## Arabidopsis thaliana CYTC-1 Cytochrome c-1 [O23138]

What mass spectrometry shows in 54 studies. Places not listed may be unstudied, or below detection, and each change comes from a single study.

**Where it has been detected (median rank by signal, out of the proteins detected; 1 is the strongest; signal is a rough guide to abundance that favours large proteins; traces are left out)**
- cell suspension culture  rank 180 of 4800 (1 study)
- cultured cells  rank 200 of 4700 (2 studies, 85 to 320)
- mature pollen  rank 450 of 3700 (1 study)
- dry seed  rank 550 of 2800 (1 study)
- seedling  rank 860 of 3800 (14 studies, middle half 710 to 1600)
- root  rank 1300 of 5700 (6 studies, 390 to 3700)
- whole plant  rank 1200 of 4600 (5 studies, 1100 to 1300)
- seedling (Arabidopsis thaliana with Actinacidiphila cocklensis)  rank 850 of 2400 (1 study)
- shoot  rank 1200 of 4100 (4 studies, 640 to 1600)
- rosette  rank 1000 of 3100 (4 studies, 620 to 2500)
- seedling (Arabidopsis thaliana with Actinacidiphila bryophytorum)  rank 910 of 2400 (1 study)
- leaf  rank 1000 of 2800 (8 studies, middle half 720 to 1300)
- embryo  rank 920 of 1900 (1 study)
- leaf epidermis  rank 1400 of 3700 (1 study)
- seed  rank 970 of 1400 (3 studies, 190 to 3600)
- leaf epidermis (Arabidopsis thaliana with Fusarium graminearum)  rank 1700 of 3600 (1 study)

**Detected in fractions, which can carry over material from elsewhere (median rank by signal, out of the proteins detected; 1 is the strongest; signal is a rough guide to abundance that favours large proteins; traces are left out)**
- pollen, mitochondria  rank 19 of 880 (1 study)
- leaf apoplast, apoplastic fluid (Arabidopsis thaliana with Albugo candida)  rank 330 of 2000 (1 study)
- leaf apoplast, apoplastic fluid (Arabidopsis thaliana with Albugo laibachii)  rank 340 of 2000 (1 study)
- chloroplasts  rank 610 of 3700 (1 study)
- leaf apoplast, apoplastic fluid  rank 480 of 1800 (1 study)
- hypocotyl, cytosol  rank 620 of 2900 (1 study)
- leaf, membranes  rank 780 of 2600 (1 study)

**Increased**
- 72 h vs 48 h after imbibition, in seeds of Arabidopsis thaliana Col-0: 3.6× (n=3)

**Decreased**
- 48 h vs 26 h after imbibition, in seeds of Arabidopsis thaliana Col-0: 2.6× (n=3)

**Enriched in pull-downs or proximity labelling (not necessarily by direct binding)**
- MTF BirA mitochondrial pull-down vs wild-type control pull-down, in streptavidin pull-downs of mitochondria from Arabidopsis thaliana root cell cultures: 3.2× (n=3)
- mRACE pull-down of MTF-labelled mitochondria vs wild-type negative control, root cultures, in mRACE affinity purifications from Arabidopsis thaliana root cultures: 3.1× (n=3)